== Auranofin versus untreated human HCT116 colorectal carcinoma cells ==

HCT116 colorectal carcinoma cells were treated for 48 h with auranofin at a concentration killing about half the cells, and compared with untreated cells. Auranofin is a gold-containing antirheumatic drug. It inhibits the selenoenzyme thioredoxin reductase 1, disturbing cellular redox balance.

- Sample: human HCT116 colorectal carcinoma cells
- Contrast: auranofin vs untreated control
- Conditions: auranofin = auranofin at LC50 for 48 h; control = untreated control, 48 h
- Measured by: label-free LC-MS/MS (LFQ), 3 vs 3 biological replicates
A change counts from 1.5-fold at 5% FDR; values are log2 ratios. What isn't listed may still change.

Of 3819 proteins compared, 88 were higher and 67 lower in “auranofin” than in “control”.

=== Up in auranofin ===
{"gene": "HMOX1", "log2_fold_change": "+7.8", "same_direction_in": "3/3", "q": "3e-08"}
{"gene": "SRXN1", "log2_fold_change": "+3.9", "same_direction_in": "3/3", "q": "5e-06"}
{"gene": "GCLM", "log2_fold_change": "+3.0", "same_direction_in": "3/3", "q": "7e-05"}
{"gene": "CLU", "log2_fold_change": "+2.8", "same_direction_in": "3/3", "q": 0.0003}
{"gene": "CTSL", "log2_fold_change": "+2.3", "same_direction_in": "3/3", "q": 0.001}
{"gene": "GDF15", "log2_fold_change": "+2.3", "same_direction_in": "3/3", "q": "1e-05"}
{"gene": "MAP1B", "log2_fold_change": "+2.2", "same_direction_in": "3/3", "q": 0.02}
{"gene": "SMTN", "log2_fold_change": "+2.2", "same_direction_in": "3/3", "q": 0.02}
{"gene": "SQSTM1", "log2_fold_change": "+2.1", "same_direction_in": "3/3", "q": "9e-06"}
{"gene": "NQO1", "log2_fold_change": "+2.0", "same_direction_in": "3/3", "q": "3e-06"}
{"gene": "GCLC", "log2_fold_change": "+1.8", "same_direction_in": "3/3", "q": "4e-05"}
{"gene": "MTO1", "log2_fold_change": "+1.7", "same_direction_in": "2/2", "q": 0.02}
{"gene": "ME1", "log2_fold_change": "+1.6", "same_direction_in": "3/3", "q": "7e-05"}
{"gene": "SLC7A1", "log2_fold_change": "+1.5", "same_direction_in": "3/3", "q": 0.004}
{"gene": "SLC3A2", "log2_fold_change": "+1.5", "same_direction_in": "3/3", "q": 0.0008}
{"gene": "MOCS2", "log2_fold_change": "+1.4", "same_direction_in": "2/2", "q": 0.03}
{"gene": "FLOT2", "log2_fold_change": "+1.4", "same_direction_in": "3/3", "q": 0.03}
{"gene": "CKAP2", "log2_fold_change": "+1.4", "same_direction_in": "3/3", "q": 0.007}
{"gene": "CHP1", "log2_fold_change": "+1.4", "same_direction_in": "3/3", "q": 0.005}
{"gene": "HSPA12A", "log2_fold_change": "+1.4", "same_direction_in": "3/3", "q": 0.008}
{"gene": "SLC7A5", "log2_fold_change": "+1.4", "same_direction_in": "3/3", "q": 0.008}
{"gene": "MAP1LC3B/MAP1LC3B2", "log2_fold_change": "+1.4", "same_direction_in": "3/3", "q": 0.004}
{"gene": "PLAUR", "log2_fold_change": "+1.4", "same_direction_in": "3/3", "q": 0.02}
{"gene": "ALAS1", "log2_fold_change": "+1.4", "same_direction_in": "3/3", "q": 0.004}
{"gene": "THBS1", "log2_fold_change": "+1.4", "same_direction_in": "3/3", "q": 0.002}
{"gene": "FTL", "log2_fold_change": "+1.4", "same_direction_in": "3/3", "q": 0.04}
{"gene": "G6PD", "log2_fold_change": "+1.3", "same_direction_in": "3/3", "q": "1e-05"}
{"gene": "AGPAT5", "log2_fold_change": "+1.3", "same_direction_in": "3/3", "q": 0.01}
{"gene": "DNAJB4", "log2_fold_change": "+1.2", "same_direction_in": "3/3", "q": 0.01}
{"gene": "BABAM2", "log2_fold_change": "+1.2", "same_direction_in": "3/3", "q": 0.02}
{"gene": "GCAT", "log2_fold_change": "+1.2", "same_direction_in": "3/3", "q": 0.03}
{"gene": "RNASET2", "log2_fold_change": "+1.2", "same_direction_in": "2/2", "q": 0.04}
{"gene": "TMCO1", "log2_fold_change": "+1.2", "same_direction_in": "3/3", "q": 0.02}
{"gene": "UGDH", "log2_fold_change": "+1.2", "same_direction_in": "3/3", "q": "6e-05"}
{"gene": "NUDT1", "log2_fold_change": "+1.2", "same_direction_in": "3/3", "q": 0.005}
{"gene": "SULT1A4/SULT1A3", "log2_fold_change": "+1.2", "same_direction_in": "3/3", "q": 0.0005}
{"gene": "GPC1", "log2_fold_change": "+1.2", "same_direction_in": "3/3", "q": 0.005}
{"gene": "HSPA1B/HSPA1A", "log2_fold_change": "+1.1", "same_direction_in": "3/3", "q": "1e-05"}
{"gene": "AIFM2", "log2_fold_change": "+1.1", "same_direction_in": "3/3", "q": 0.007}
{"gene": "GLA", "log2_fold_change": "+1.1", "same_direction_in": "3/3", "q": 0.01}
{"gene": "STX6", "log2_fold_change": "+1.1", "same_direction_in": "3/3", "q": 0.04}
{"gene": "SCD", "log2_fold_change": "+1.1", "same_direction_in": "3/3", "q": 0.007}
{"gene": "PVR", "log2_fold_change": "+1.1", "same_direction_in": "3/3", "q": 0.01}
{"gene": "FLAD1", "log2_fold_change": "+1.0", "same_direction_in": "3/3", "q": 0.02}
{"gene": "PIR", "log2_fold_change": "+1.0", "same_direction_in": "3/3", "q": 0.007}
{"gene": "SERPINB5", "log2_fold_change": "+1.0", "same_direction_in": "3/3", "q": 0.007}
{"gene": "BIN1", "log2_fold_change": "+1.0", "same_direction_in": "3/3", "q": 0.02}
{"gene": "KIF23", "log2_fold_change": "+0.9", "same_direction_in": "3/3", "q": 0.004}
{"gene": "GPAT3", "log2_fold_change": "+0.9", "same_direction_in": "3/3", "q": 0.05}
{"gene": "LGMN", "log2_fold_change": "+0.9", "same_direction_in": "3/3", "q": 0.03}
{"gene": "SLC25A20", "log2_fold_change": "+0.9", "same_direction_in": "2/2", "q": 0.02}
{"gene": "BAG3", "log2_fold_change": "+0.9", "same_direction_in": "3/3", "q": 0.003}
{"gene": "GSR", "log2_fold_change": "+0.9", "same_direction_in": "3/3", "q": 0.0005}
{"gene": "BUB1B", "log2_fold_change": "+0.9", "same_direction_in": "3/3", "q": 0.05}
{"gene": "PHLDA2", "log2_fold_change": "+0.9", "same_direction_in": "3/3", "q": 0.03}
{"gene": "UBR5", "log2_fold_change": "+0.9", "same_direction_in": "3/3", "q": 0.04}
{"gene": "EPHA2", "log2_fold_change": "+0.8", "same_direction_in": "3/3", "q": 0.003}
{"gene": "ANLN", "log2_fold_change": "+0.8", "same_direction_in": "3/3", "q": 0.02}
{"gene": "BLVRB", "log2_fold_change": "+0.8", "same_direction_in": "3/3", "q": 0.002}
{"gene": "ASNS", "log2_fold_change": "+0.8", "same_direction_in": "3/3", "q": 0.001}
{"gene": "HPCAL1/HPCA", "log2_fold_change": "+0.8", "same_direction_in": "3/3", "q": 0.03}
{"gene": "CTSD", "log2_fold_change": "+0.8", "same_direction_in": "3/3", "q": 0.004}
{"gene": "PTRH2", "log2_fold_change": "+0.8", "same_direction_in": "3/3", "q": 0.01}
{"gene": "GOSR2", "log2_fold_change": "+0.8", "same_direction_in": "3/3", "q": 0.02}
{"gene": "CDCP1", "log2_fold_change": "+0.8", "same_direction_in": "3/3", "q": 0.03}
{"gene": "DYNLT1", "log2_fold_change": "+0.8", "same_direction_in": "3/3", "q": 0.04}
{"gene": "SFN", "log2_fold_change": "+0.8", "same_direction_in": "3/3", "q": 0.04}
{"gene": "CDC123", "log2_fold_change": "+0.8", "same_direction_in": "3/3", "q": 0.02}
{"gene": "SLC1A5", "log2_fold_change": "+0.8", "same_direction_in": "3/3", "q": 0.03}
{"gene": "CUTC", "log2_fold_change": "+0.8", "same_direction_in": "3/3", "q": 0.03}
{"gene": "FBXO2", "log2_fold_change": "+0.7", "same_direction_in": "3/3", "q": 0.02}
{"gene": "EPHX1", "log2_fold_change": "+0.7", "same_direction_in": "3/3", "q": 0.03}
{"gene": "ATXN2", "log2_fold_change": "+0.7", "same_direction_in": "3/3", "q": 0.03}
{"gene": "PELO", "log2_fold_change": "+0.7", "same_direction_in": "3/3", "q": 0.02}
{"gene": "DDX20", "log2_fold_change": "+0.7", "same_direction_in": "3/3", "q": 0.02}
{"gene": "AKR1B1", "log2_fold_change": "+0.7", "same_direction_in": "3/3", "q": 0.01}
{"gene": "HK2", "log2_fold_change": "+0.7", "same_direction_in": "3/3", "q": 0.03}
{"gene": "CAMK2G", "log2_fold_change": "+0.6", "same_direction_in": "3/3", "q": 0.03}
{"gene": "NAA25", "log2_fold_change": "+0.6", "same_direction_in": "3/3", "q": 0.03}
{"gene": "NUP153", "log2_fold_change": "+0.6", "same_direction_in": "3/3", "q": 0.01}
{"gene": "IMP3", "log2_fold_change": "+0.6", "same_direction_in": "3/3", "q": 0.04}
{"gene": "TOP2A", "log2_fold_change": "+0.6", "same_direction_in": "3/3", "q": 0.008}
{"gene": "NOL10", "log2_fold_change": "+0.6", "same_direction_in": "3/3", "q": 0.04}
{"gene": "MISP", "log2_fold_change": "+0.6", "same_direction_in": "3/3", "q": 0.04}
{"gene": "FLNC", "log2_fold_change": "+0.6", "same_direction_in": "3/3", "q": 0.01}
{"gene": "NSA2", "log2_fold_change": "+0.6", "same_direction_in": "3/3", "q": 0.05}
{"gene": "PSAT1", "log2_fold_change": "+0.6", "same_direction_in": "3/3", "q": 0.009}
{"gene": "CUL3", "log2_fold_change": "+0.6", "same_direction_in": "3/3", "q": 0.03}

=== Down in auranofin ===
{"gene_name": "TGM2", "log2_fold_change": -3.1, "same_direction_in": "3/3", "q": 0.01}
{"gene_name": "CCDC25", "log2_fold_change": -2.1, "same_direction_in": "3/3", "q": 0.0006}
{"gene_name": "CSPG4", "log2_fold_change": -2.0, "same_direction_in": "3/3", "q": 0.05}
{"gene_name": "ARHGAP18", "log2_fold_change": -1.8, "same_direction_in": "3/3", "q": 0.0005}
{"gene_name": "RBM4B", "log2_fold_change": -1.7, "same_direction_in": "3/3", "q": 0.02}
{"gene_name": "COA7", "log2_fold_change": -1.6, "same_direction_in": "3/3", "q": 0.001}
{"gene_name": "H1-10", "log2_fold_change": -1.5, "same_direction_in": "3/3", "q": 0.006}
{"gene_name": "ACAA2", "log2_fold_change": -1.5, "same_direction_in": "3/3", "q": 0.02}
{"gene_name": "CYP51A1", "log2_fold_change": -1.5, "same_direction_in": "2/2", "q": 0.02}
{"gene_name": "VSNL1", "log2_fold_change": -1.4, "same_direction_in": "3/3", "q": 0.02}
{"gene_name": "CISD1", "log2_fold_change": -1.4, "same_direction_in": "3/3", "q": 0.006}
{"gene_name": "CAT", "log2_fold_change": -1.3, "same_direction_in": "3/3", "q": 0.0002}
{"gene_name": "PON2", "log2_fold_change": -1.2, "same_direction_in": "3/3", "q": 0.005}
{"gene_name": "KITLG", "log2_fold_change": -1.2, "same_direction_in": "3/3", "q": 0.03}
{"gene_name": "MAN1A1", "log2_fold_change": -1.1, "same_direction_in": "2/2", "q": 0.01}
{"gene_name": "NT5C", "log2_fold_change": -1.1, "same_direction_in": "3/3", "q": 0.02}
{"gene_name": "PPAT", "log2_fold_change": -1.1, "same_direction_in": "3/3", "q": 0.001}
{"gene_name": "SPC24", "log2_fold_change": -1.1, "same_direction_in": "2/2", "q": 0.02}
{"gene_name": "DSP", "log2_fold_change": -1.1, "same_direction_in": "3/3", "q": 0.04}
{"gene_name": "UBR7", "log2_fold_change": -1.1, "same_direction_in": "3/3", "q": 0.02}
{"gene_name": "ADIRF", "log2_fold_change": -1.1, "same_direction_in": "3/3", "q": 0.03}
{"gene_name": "TST", "log2_fold_change": -1.1, "same_direction_in": "3/3", "q": 0.006}
{"gene_name": "CDKN2AIPNL", "log2_fold_change": -1.0, "same_direction_in": "3/3", "q": 0.03}
{"gene_name": "S100A4", "log2_fold_change": -1.0, "same_direction_in": "3/3", "q": "7e-05"}
{"gene_name": "SCO2", "log2_fold_change": -1.0, "same_direction_in": "3/3", "q": 0.03}
{"gene_name": "MMUT", "log2_fold_change": -1.0, "same_direction_in": "3/3", "q": 0.03}
{"gene_name": "STT3A", "log2_fold_change": -1.0, "same_direction_in": "3/3", "q": 0.03}
{"gene_name": "STAT3", "log2_fold_change": -1.0, "same_direction_in": "3/3", "q": 0.02}
{"gene_name": "ENOSF1", "log2_fold_change": -0.9, "same_direction_in": "3/3", "q": 0.03}
{"gene_name": "SDHB", "log2_fold_change": -0.9, "same_direction_in": "3/3", "q": 0.002}
{"gene_name": "STMN1", "log2_fold_change": -0.9, "same_direction_in": "3/3", "q": 0.0002}
{"gene_name": "STK39", "log2_fold_change": -0.9, "same_direction_in": "3/3", "q": 0.02}
{"gene_name": "ADD1", "log2_fold_change": -0.9, "same_direction_in": "3/3", "q": 0.03}
{"gene_name": "H1-0", "log2_fold_change": -0.9, "same_direction_in": "3/3", "q": 0.01}
{"gene_name": "IFITM3", "log2_fold_change": -0.9, "same_direction_in": "3/3", "q": 0.02}
{"gene_name": "PTPA", "log2_fold_change": -0.8, "same_direction_in": "3/3", "q": 0.05}
{"gene_name": "ACYP1", "log2_fold_change": -0.8, "same_direction_in": "3/3", "q": 0.04}
{"gene_name": "CPOX", "log2_fold_change": -0.8, "same_direction_in": "3/3", "q": 0.002}
{"gene_name": "ABHD10", "log2_fold_change": -0.8, "same_direction_in": "3/3", "q": 0.001}
{"gene_name": "ACSL5", "log2_fold_change": -0.8, "same_direction_in": "3/3", "q": 0.002}
{"gene_name": "NDUFA2", "log2_fold_change": -0.8, "same_direction_in": "3/3", "q": 0.02}
{"gene_name": "DHX8", "log2_fold_change": -0.7, "same_direction_in": "3/3", "q": 0.03}
{"gene_name": "MPP7", "log2_fold_change": -0.7, "same_direction_in": "3/3", "q": 0.01}
{"gene_name": "FAM136A", "log2_fold_change": -0.7, "same_direction_in": "3/3", "q": 0.02}
{"gene_name": "TBL2", "log2_fold_change": -0.7, "same_direction_in": "3/3", "q": 0.03}
{"gene_name": "DDAH2", "log2_fold_change": -0.7, "same_direction_in": "3/3", "q": 0.03}
{"gene_name": "PPIH", "log2_fold_change": -0.7, "same_direction_in": "3/3", "q": 0.02}
{"gene_name": "SDHA", "log2_fold_change": -0.7, "same_direction_in": "3/3", "q": 0.002}
{"gene_name": "STXBP2", "log2_fold_change": -0.7, "same_direction_in": "3/3", "q": 0.01}
{"gene_name": "COX6B1", "log2_fold_change": -0.7, "same_direction_in": "3/3", "q": 0.01}
{"gene_name": "PHPT1", "log2_fold_change": -0.7, "same_direction_in": "3/3", "q": 0.02}
{"gene_name": "CYCS", "log2_fold_change": -0.6, "same_direction_in": "3/3", "q": 0.009}
{"gene_name": "PHF6", "log2_fold_change": -0.6, "same_direction_in": "3/3", "q": 0.05}
{"gene_name": "PAFAH1B3", "log2_fold_change": -0.6, "same_direction_in": "3/3", "q": 0.009}
{"gene_name": "FTO", "log2_fold_change": -0.6, "same_direction_in": "3/3", "q": 0.02}
{"gene_name": "GFUS", "log2_fold_change": -0.6, "same_direction_in": "3/3", "q": 0.02}
{"gene_name": "PDLIM5", "log2_fold_change": -0.6, "same_direction_in": "3/3", "q": 0.003}
{"gene_name": "AK2", "log2_fold_change": -0.6, "same_direction_in": "3/3", "q": 0.004}

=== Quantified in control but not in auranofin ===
{"gene_name": "TXNL1", "replicates_detected": "3/3"}
{"gene_name": "GPX1", "replicates_detected": "3/3"}
{"gene_name": "ZNFX1", "replicates_detected": "3/3"}
{"gene_name": "CTU1", "replicates_detected": "3/3"}
{"gene_name": "MCU", "replicates_detected": "3/3"}
{"gene_name": "MEAF6", "replicates_detected": "3/3"}
{"gene_name": "CNOT10", "replicates_detected": "3/3"}
{"gene_name": "ASAH1", "replicates_detected": "3/3"}
{"gene_name": "RGPD3", "replicates_detected": "3/3"}

Increases are dominated by NRF2-driven antioxidant genes, including HMOX1, SRXN1, GCLM, GCLC, NQO1, ME1 and G6PD, together with the autophagy proteins SQSTM1 and MAP1LC3B. The very large HMOX1 fold reflects a protein that is barely detectable in untreated cells. The selenoprotein glutathione peroxidase 1 was not detected after treatment.